5570335 (CSD domain-containing protein), Aedes aegypti

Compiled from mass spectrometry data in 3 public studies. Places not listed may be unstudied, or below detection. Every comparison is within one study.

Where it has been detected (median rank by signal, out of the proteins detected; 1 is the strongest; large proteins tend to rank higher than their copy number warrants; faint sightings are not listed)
* Aag-2 cells: rank 190 of 1400 (1 study)
* Aag-2 cells (Aedes aegypti with Chikungunya virus): rank 220 of 1300 (1 study)
* larva: rank 410 of 860 (1 study)
* testis (Aedes aegypti with Wolbachia pipientis): rank 1200 of 2400 (1 study)

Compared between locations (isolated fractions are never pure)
* early embryo vs testis — Aedes aegypti — quantified only in testis (n=3)